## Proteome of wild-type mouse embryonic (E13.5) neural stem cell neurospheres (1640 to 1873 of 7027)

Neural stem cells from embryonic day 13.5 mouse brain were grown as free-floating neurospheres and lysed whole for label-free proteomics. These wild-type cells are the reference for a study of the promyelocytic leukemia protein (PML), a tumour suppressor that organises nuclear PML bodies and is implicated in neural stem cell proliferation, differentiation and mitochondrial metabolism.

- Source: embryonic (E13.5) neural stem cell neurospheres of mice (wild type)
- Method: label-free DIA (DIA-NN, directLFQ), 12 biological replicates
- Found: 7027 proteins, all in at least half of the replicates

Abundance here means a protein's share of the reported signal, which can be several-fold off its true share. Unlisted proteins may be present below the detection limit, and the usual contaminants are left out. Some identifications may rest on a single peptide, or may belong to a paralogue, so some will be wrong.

1640. Gorasp2 Golgi reassembly-stacking protein 2 [Q99JX3] [91 ppm]
1641. Phip PH-interacting protein [Q8VDD9] [91 ppm]
1642. Emc7 Endoplasmic reticulum membrane protein complex subunit 7 [Q9EP72] [91 ppm]
1643. Ankle2 Ankyrin repeat and LEM domain-containing protein 2 [Q6P1H6] [91 ppm]
1644. Wdr12 Ribosome biogenesis protein WDR12 [Q9JJA4] [91 ppm]
1645. Pgm2 Phosphopentomutase [Q7TSV4] [91 ppm]
1646. Src Proto-oncogene tyrosine-protein kinase Src [P05480] [91 ppm]
1647. Ralb Ras-related protein Ral-B [Q9JIW9] [91 ppm]
1648. Acbd3 Golgi resident protein GCP60 [Q8BMP6] [91 ppm]
1649. Nrxn1 Neurexin-1 [Q9CS84] [91 ppm]
1650. RtcA RNA 3'-terminal phosphate cyclase [Q9D7H3] [91 ppm]
1651. Cyp20a1 Cytochrome P450 20A1 [Q8BKE6] [90 ppm]
1652. Tsr1 Pre-rRNA-processing protein TSR1 homolog [Q5SWD9] [90 ppm]
1653. Fkbp9 Peptidyl-prolyl cis-trans isomerase FKBP9 [Q9Z247] [90 ppm]
1654. Gnl3 Guanine nucleotide-binding protein-like 3 [Q8CI11] [90 ppm]
1655. Carmil1 F-actin-uncapping protein LRRC16A [Q6EDY6] [90 ppm]
1656. Mogs Mannosyl-oligosaccharide glucosidase [Q80UM7] [90 ppm]
1657. Uba3 NEDD8-activating enzyme E1 catalytic subunit [Q8C878] [90 ppm]
1658. Prxl2a Peroxiredoxin-like 2A [Q9CYH2] [90 ppm]
1659. Add3 Gamma-adducin [Q9QYB5] [90 ppm]
1660. Adprs ADP-ribosylhydrolase ARH3 [Q8CG72] [90 ppm]
1661. Eif3k Eukaryotic translation initiation factor 3 subunit K [Q9DBZ5] [90 ppm]
1662. Tial1 Nucleolysin TIAR [P70318] [90 ppm]
1663. Ppp6c Serine/threonine-protein phosphatase 6 catalytic subunit [Q9CQR6] [89 ppm]
1664. Kdm3b Lysine-specific demethylase 3B [Q6ZPY7] [89 ppm]
1665. Skp1 S-phase kinase-associated protein 1 [Q9WTX5] [89 ppm]
1666. Arid1a AT-rich interactive domain-containing protein 1A [A2BH40] [89 ppm]
1667. Upp1 Uridine phosphorylase 1 [P52624] [89 ppm]
1668. Crat Carnitine O-acetyltransferase [P47934] [88 ppm]
1669. Rbm17 Splicing factor 45 [Q8JZX4] [88 ppm]
1670. Hmgcl Hydroxymethylglutaryl-CoA lyase, mitochondrial [P38060] [88 ppm]
1671. Trrap Transformation/transcription domain-associated protein [Q80YV3] [88 ppm]
1672. Flot2 Flotillin-2 [Q60634] [88 ppm]
1673. Naa25 N-alpha-acetyltransferase 25, NatB auxiliary subunit [Q8BWZ3] [88 ppm]
1674. Cyria CYFIP-related Rac1 interactor A [Q8BHZ0] [88 ppm]
1675. Tspan6 Tetraspanin-6 [O70401] [88 ppm]
1676. Gnl1 Guanine nucleotide-binding protein-like 1 [P36916] [88 ppm]
1677. Pgpep1 Pyroglutamyl-peptidase 1 [Q9ESW8] [88 ppm]
1678. Sardh Sarcosine dehydrogenase, mitochondrial [Q99LB7] [88 ppm]
1679. Ntrk2 BDNF/NT-3 growth factors receptor [P15209] [88 ppm]
1680. Mms19 MMS19 nucleotide excision repair protein homolog [Q9D071] [88 ppm]
1681. Pofut2 GDP-fucose protein O-fucosyltransferase 2 [Q8VHI3] [87 ppm]
1682. Hdac1/Hdac2 Histone deacetylase 1 [O09106] [87 ppm]
1683. Rap1gap Rap1 GTPase-activating protein 1 [A2ALS5] [87 ppm]
1684. Rbm10 RNA-binding protein 10 [Q99KG3] [87 ppm]
1685. Chmp4b Charged multivesicular body protein 4b [Q9D8B3] [87 ppm]
1686. Emc2 ER membrane protein complex subunit 2 [Q9CRD2] [87 ppm]
1687. Rfc4 Replication factor C subunit 4 [Q99J62] [87 ppm]
1688. Camk2g Calcium/calmodulin-dependent protein kinase type II subunit gamma [Q923T9] [87 ppm]
1689. Vps45 Vacuolar protein sorting-associated protein 45 [P97390] [87 ppm]
1690. Vrk1 Serine/threonine-protein kinase VRK1 [Q80X41] [87 ppm]
1691. Hectd4 HECT domain E3 ubiquitin protein ligase 4 [E9Q2E4] [87 ppm]
1692. Ubxn2b UBX domain-containing protein 2B [Q0KL01] [87 ppm]
1693. Map1s Microtubule-associated protein 1S [Q8C052] [87 ppm]
1694. Gcdh Glutaryl-CoA dehydrogenase, mitochondrial [Q60759] [87 ppm]
1695. Ndufa2 NADH dehydrogenase [ubiquinone] 1 alpha subcomplex subunit 2 [Q9CQ75] [87 ppm]
1696. Dlg1 Disks large homolog 1 [Q811D0] [86 ppm]
1697. Naxe NAD(P)H-hydrate epimerase [Q8K4Z3] [86 ppm]
1698. Dnajc2 DnaJ homolog subfamily C member 2 [P54103] [86 ppm]
1699. Sec61b Protein transport protein Sec61 subunit beta [Q9CQS8] [86 ppm]
1700. Supv3l1 ATP-dependent RNA helicase SUPV3L1, mitochondrial [Q80YD1] [86 ppm]
1701. Cald1 Caldesmon 1 [E9QA15] [86 ppm]
1702. Nipsnap1 Protein NipSnap homolog 1 [O55125] [86 ppm]
1703. Ylpm1 YLP motif-containing protein 1 [Q9R0I7] [86 ppm]
1704. Kif1c/Kif1a/Kif1b Kinesin-like protein KIF1C [O35071] [86 ppm]
1705. Galk1 Galactokinase [Q9R0N0] [86 ppm]
1706. Skic3 Superkiller complex protein 3 [F8VPK0] [86 ppm]
1707. Ap1g1 AP-1 complex subunit gamma-1 [P22892] [86 ppm]
1708. Pals2 Protein PALS2 [Q9JLB0] [86 ppm]
1709. Coasy Bifunctional coenzyme A synthase [Q9DBL7] [85 ppm]
1710. Dctn2 Dynactin subunit 2 [Q99KJ8] [85 ppm]
1711. Wbp2 WW domain-binding protein 2 [P97765] [85 ppm]
1712. Ufl1 E3 UFM1-protein ligase 1 [Q8CCJ3] [85 ppm]
1713. Akr1b10 aldose reductase [G5E895] [85 ppm]
1714. Abcb7 Iron-sulfur clusters transporter ABCB7, mitochondrial [Q61102] [85 ppm]
1715. Cdh2 Cadherin-2 [P15116] [85 ppm]
1716. Ppm1b Protein phosphatase 1B [P36993] [85 ppm]
1717. Gtf3c4 General transcription factor 3C polypeptide 4 [Q8BMQ2] [85 ppm]
1718. Plat Tissue-type plasminogen activator [P11214] [85 ppm]
1719. Map2k6 Dual specificity mitogen-activated protein kinase kinase 6 [P70236] [85 ppm]
1720. Ndufs4 NADH dehydrogenase [ubiquinone] iron-sulfur protein 4, mitochondrial [Q9CXZ1] [85 ppm]
1721. Pcyt1a Choline-phosphate cytidylyltransferase A [P49586] [85 ppm]
1722. Srrm1 Serine/arginine repetitive matrix protein 1 [Q52KI8] [85 ppm]
1723. Fxr2 RNA-binding protein FXR2 [Q9WVR4] [85 ppm]
1724. Git1 ARF GTPase-activating protein GIT1 [Q68FF6] [85 ppm]
1725. Wdr11 WD repeat-containing protein 11 [Q8K1X1] [84 ppm]
1726. Xab2 Pre-mRNA-splicing factor SYF1 [Q9DCD2] [84 ppm]
1727. Lnpep Leucyl-cystinyl aminopeptidase [Q8C129] [84 ppm]
1728. Mtx1 Metaxin-1 [P47802] [84 ppm]
1729. Prpf4 U4/U6 small nuclear ribonucleoprotein Prp4 [Q9DAW6] [84 ppm]
1730. Rhog Rho-related GTP-binding protein RhoG [P84096] [84 ppm]
1731. Lima1 LIM domain and actin-binding protein 1 [Q9ERG0] [84 ppm]
1732. Cpsf1 Cleavage and polyadenylation specificity factor subunit 1 [Q9EPU4] [84 ppm]
1733. Arhgap18 Rho GTPase-activating protein 18 [Q8K0Q5] [84 ppm]
1734. Prkra Interferon-inducible double-stranded RNA-dependent protein kinase activator A [Q9WTX2] [83 ppm]
1735. Gclm Glutamate--cysteine ligase regulatory subunit [O09172] [83 ppm]
1736. Ntm Neurotrimin [Q99PJ0] [83 ppm]
1737. Kras GTPase KRas [P32883] [83 ppm]
1738. Ddi2 Protein DDI1 homolog 2 [A2ADY9] [83 ppm]
1739. Yme1l1 ATP-dependent zinc metalloprotease YME1L1 [O88967] [83 ppm]
1740. Ptprs Receptor-type tyrosine-protein phosphatase S [B0V2N1] [83 ppm]
1741. Hpf1 Histone PARylation factor 1 [Q8CFE2] [83 ppm]
1742. Arpc3 Actin-related protein 2/3 complex subunit 3 [Q9JM76] [83 ppm]
1743. Calm1/Calm2/Calm3 Calmodulin-1 [P0DP26] [83 ppm]
1744. Emc8 ER membrane protein complex subunit 8 [O70378] [83 ppm]
1745. Dhcr7 7-dehydrocholesterol reductase [O88455] [83 ppm]
1746. Gyg1 Glycogenin-1 [Q9R062] [83 ppm]
1747. Stag2 Cohesin subunit SA-2 [O35638] [83 ppm]
1748. Galnt1 Polypeptide N-acetylgalactosaminyltransferase 1 [O08912] [83 ppm]
1749. Sun2 SUN domain-containing protein 2 [Q8BJS4] [83 ppm]
1750. Gclc Glutamate--cysteine ligase catalytic subunit [P97494] [83 ppm]
1751. Ash2l Set1/Ash2 histone methyltransferase complex subunit ASH2 [Q91X20] [83 ppm]
1752. Trio Triple functional domain protein [Q0KL02] [83 ppm]
1753. Tars2 Threonine--tRNA ligase, mitochondrial [Q3UQ84] [83 ppm]
1754. Cep290 Centrosomal protein of 290 kDa [Q6A078] [82 ppm]
1755. Atp6v1g1 V-type proton ATPase subunit G 1 [Q9CR51] [82 ppm]
1756. Dpysl4 Dihydropyrimidinase-related protein 4 [O35098] [82 ppm]
1757. Acbd5 Acyl-CoA-binding domain-containing protein 5 [Q5XG73] [82 ppm]
1758. Pqbp1 Polyglutamine-binding protein 1 [Q91VJ5] [82 ppm]
1759. Pcnp PEST proteolytic signal-containing nuclear protein [Q6P8I4] [82 ppm]
1760. Pbk Lymphokine-activated killer T-cell-originated protein kinase [Q9JJ78] [82 ppm]
1761. Actr10 Actin-related protein 10 [Q9QZB7] [82 ppm]
1762. Yars2 Tyrosine--tRNA ligase, mitochondrial [Q8BYL4] [82 ppm]
1763. Pgp Glycerol-3-phosphate phosphatase [Q8CHP8] [82 ppm]
1764. Kpna3 Importin subunit alpha-4 [O35344] [82 ppm]
1765. Cracd Capping protein-inhibiting regulator of actin dynamics [Q5PR69] [82 ppm]
1766. Nck1 SH2/SH3 adapter protein Nck1 [Q99M51] [82 ppm]
1767. Gja1 Gap junction alpha-1 protein [P23242] [82 ppm]
1768. Hspa13 Heat shock 70 kDa protein 13 [Q8BM72] [81 ppm]
1769. Ppm1a Protein phosphatase 1A [P49443] [81 ppm]
1770. Nop2 28S rRNA (cytosine-C(5))-methyltransferase [Q922K7] [81 ppm]
1771. Psmb6 Proteasome subunit beta type-6 [Q60692] [81 ppm]
1772. Taok1 Serine/threonine-protein kinase TAO1 [Q5F2E8] [81 ppm]
1773. Tpm3/Tpm1/Tpm2 Tropomyosin alpha-3 chain [P21107] [81 ppm]
1774. Zc3h15 Zinc finger CCCH domain-containing protein 15 [Q3TIV5] [81 ppm]
1775. Ccm2 Cerebral cavernous malformations protein 2 homolog [Q8K2Y9] [81 ppm]
1776. Vps16 Vacuolar protein sorting-associated protein 16 homolog [Q920Q4] [81 ppm]
1777. Nova1 RNA-binding protein Nova-1 [Q9JKN6] [81 ppm]
1778. Tfip11 Tuftelin-interacting protein 11 [Q9ERA6] [81 ppm]
1779. Mrps34 Small ribosomal subunit protein mS34 [Q9JIK9] [81 ppm]
1780. Alg5 Dolichyl-phosphate beta-glucosyltransferase [Q9DB25] [81 ppm]
1781. Cbl E3 ubiquitin-protein ligase CBL [P22682] [81 ppm]
1782. Clybl Citramalyl-CoA lyase, mitochondrial [Q8R4N0] [81 ppm]
1783. Nmral1 NmrA-like family domain-containing protein 1 [Q8K2T1] [81 ppm]
1784. Gba1 Lysosomal acid glucosylceramidase [P17439] [81 ppm]
1785. Nfib Nuclear factor 1 B-type [P97863] [81 ppm]
1786. Hnrnph3 Heterogeneous nuclear ribonucleoprotein H3 [D3Z3N4] [81 ppm]
1787. Tns3 Tensin-3 [Q5SSZ5] [80 ppm]
1788. Coro7 Coronin-7 [Q9D2V7] [80 ppm]
1789. Larp7 La-related protein 7 [Q05CL8] [80 ppm]
1790. Gfus GDP-L-fucose synthase [P23591] [80 ppm]
1791. Prpf3 U4/U6 small nuclear ribonucleoprotein Prp3 [Q922U1] [80 ppm]
1792. Mrps23 Small ribosomal subunit protein mS23 [Q8VE22] [80 ppm]
1793. Ubxn1 UBX domain-containing protein 1 [Q922Y1] [80 ppm]
1794. Cul4b Cullin-4B [A2A432] [80 ppm]
1795. Tmem263 Transmembrane protein 263 [Q9DAM7] [80 ppm]
1796. Prkar2a cAMP-dependent protein kinase type II-alpha regulatory subunit [P12367] [80 ppm]
1797. Atp6v0c V-type proton ATPase 16 kDa proteolipid subunit c [P63082] [80 ppm]
1798. Pkn2 Serine/threonine-protein kinase N2 [Q8BWW9] [80 ppm]
1799. Slc1a4 Neutral amino acid transporter A [O35874] [80 ppm]
1800. Rbm15 RNA-binding protein 15 [Q0VBL3] [80 ppm]
1801. Rpap3 RNA polymerase II-associated protein 3 [Q9D706] [80 ppm]
1802. Rpl36 Large ribosomal subunit protein eL36 [P47964] [80 ppm]
1803. Smarcad1 SWI/SNF-related matrix-associated actin-dependent regulator of chromatin subfamily A containing DEAD/H box 1 [Q04692] [80 ppm]
1804. Epm2aip1 EPM2A-interacting protein 1 [Q8VEH5] [80 ppm]
1805. Mat2b Methionine adenosyltransferase 2 subunit beta [Q99LB6] [80 ppm]
1806. Ncoa5 Nuclear receptor coactivator 5 [Q91W39] [80 ppm]
1807. Tbl2 Transducin beta-like protein 2 [Q9R099] [79 ppm]
1808. Dnaja3 DnaJ homolog subfamily A member 3, mitochondrial [Q99M87] [79 ppm]
1809. Tpm1 Tropomyosin alpha-1 chain [P58771] [79 ppm]
1810. Tbc1d9b TBC1 domain family member 9B [Q5SVR0] [79 ppm]
1811. Tmem214 Transmembrane protein 214 [Q8BM55] [79 ppm]
1812. Ndufa5 NADH dehydrogenase [ubiquinone] 1 alpha subcomplex subunit 5 [Q9CPP6] [79 ppm]
1813. Cxadr Coxsackievirus and adenovirus receptor homolog [P97792] [79 ppm]
1814. Epn2 Epsin-2 [Q8CHU3] [79 ppm]
1815. Cpped1 Serine/threonine-protein phosphatase CPPED1 [Q8BFS6] [79 ppm]
1816. Rsu1 Ras suppressor protein 1 [Q01730] [79 ppm]
1817. Osgep tRNA N6-adenosine threonylcarbamoyltransferase [Q8BWU5] [79 ppm]
1818. Mical1 [F-actin]-monooxygenase MICAL1 [Q8VDP3] [79 ppm]
1819. Ehd3/Ehd1 EH domain-containing protein 3 [Q9QXY6] [79 ppm]
1820. Mrto4 mRNA turnover protein 4 homolog [Q9D0I8] [79 ppm]
1821. Ampd2 AMP deaminase 2 [Q9DBT5] [79 ppm]
1822. Cadm4 Cell adhesion molecule 4 [Q8R464] [79 ppm]
1823. Efl1 Elongation factor-like GTPase 1 [Q8C0D5] [79 ppm]
1824. Sec24b SEC24 homolog B, COPII coat complex component [Q80ZX0] [79 ppm]
1825. Mrpl45 Large ribosomal subunit protein mL45 [Q9D0Q7] [79 ppm]
1826. Ranbp9 Ran-binding protein 9 [P69566] [78 ppm]
1827. Sar1b Small COPII coat GTPase SAR1B [Q9CQC9] [78 ppm]
1828. Ptgr3 Prostaglandin reductase-3 [Q8BGC4] [78 ppm]
1829. Vps4a Vacuolar protein sorting-associated protein 4A [Q8VEJ9] [78 ppm]
1830. Fat1 FAT atypical cadherin 1 [A0A1L1SQU7] [78 ppm]
1831. Mpi Mannose-6-phosphate isomerase [Q924M7] [78 ppm]
1832. Pygm Glycogen phosphorylase, muscle form [Q9WUB3] [78 ppm]
1833. Sfxn3 Sideroflexin-3 [Q91V61] [78 ppm]
1834. Iws1 Protein IWS1 homolog [Q8C1D8] [78 ppm]
1835. Gtf3c3 General transcription factor IIIC, polypeptide 3 [Q3TMP1] [78 ppm]
1836. Rab3b Ras-related protein Rab-3B [Q9CZT8] [78 ppm]
1837. Cisd2 CDGSH iron-sulfur domain-containing protein 2 [Q9CQB5] [78 ppm]
1838. Vps26b Vacuolar protein sorting-associated protein 26B [Q8C0E2] [78 ppm]
1839. Wbp11 WW domain-binding protein 11 [Q923D5] [78 ppm]
1840. Cadm2 Cell adhesion molecule 2 [Q8BLQ9] [78 ppm]
1841. Atg7 Ubiquitin-like modifier-activating enzyme ATG7 [Q9D906] [78 ppm]
1842. Seh1l Nucleoporin SEH1 [Q8R2U0] [77 ppm]
1843. Scpep1 Retinoid-inducible serine carboxypeptidase [Q920A5] [77 ppm]
1844. Npc1 NPC intracellular cholesterol transporter 1 [O35604] [77 ppm]
1845. Ptn Pleiotrophin [P63089] [77 ppm]
1846. Scrib Protein scribble homolog [Q80U72] [77 ppm]
1847. Arhgef11 Rho guanine nucleotide exchange factor 11 [Q68FM7] [77 ppm]
1848. Dcaf8 DDB1- and CUL4-associated factor 8 [Q8N7N5] [77 ppm]
1849. Agpat3 1-acyl-sn-glycerol-3-phosphate acyltransferase gamma [Q9D517] [77 ppm]
1850. Rock1 Rho-associated protein kinase 1 [P70335] [77 ppm]
1851. Slc6a1 Sodium- and chloride-dependent GABA transporter 1 [P31648] [77 ppm]
1852. Ric8a Chaperone Ric-8A [Q3TIR3] [77 ppm]
1853. Pdcd4 Programmed cell death protein 4 [Q61823] [77 ppm]
1854. Tst Thiosulfate sulfurtransferase [P52196] [77 ppm]
1855. Sh3bgrl Adapter Sh3bgrl [Q9JJU8] [77 ppm]
1856. Gap43 Neuromodulin [P06837] [77 ppm]
1857. Bin1 Myc box-dependent-interacting protein 1 [O08539] [77 ppm]
1858. Mrpl24 Large ribosomal subunit protein uL24m [Q9CQ06] [77 ppm]
1859. Arglu1 Arginine and glutamate-rich protein 1 [Q3UL36] [77 ppm]
1860. Tubb3 Tubulin beta-3 chain [Q9ERD7] [76 ppm]
1861. Tsn Translin [Q62348] [76 ppm]
1862. Naa10 N-alpha-acetyltransferase 10 [Q9QY36] [76 ppm]
1863. Dnajb1 DnaJ homolog subfamily B member 1 [Q9QYJ3] [76 ppm]
1864. Grhpr Glyoxylate reductase/hydroxypyruvate reductase [Q91Z53] [76 ppm]
1865. Akr1e2 1,5-anhydro-D-fructose reductase [Q9DCT1] [76 ppm]
1866. Dpp6 A-type potassium channel modulatory protein DPP6 [Q9Z218] [76 ppm]
1867. Ncstn Nicastrin [P57716] [76 ppm]
1868. Abi2 Abl interactor 2 [P62484] [76 ppm]
1869. Picalm Phosphatidylinositol-binding clathrin assembly protein [Q7M6Y3] [76 ppm]
1870. Psmd14 26S proteasome non-ATPase regulatory subunit 14 [O35593] [76 ppm]
1871. Phkb Phosphorylase b kinase regulatory subunit beta [Q7TSH2] [76 ppm]
1872. Tsnax Translin-associated protein X [Q9QZE7] [76 ppm]
1873. Nlgn3 Neuroligin-3 [Q8BYM5] [76 ppm]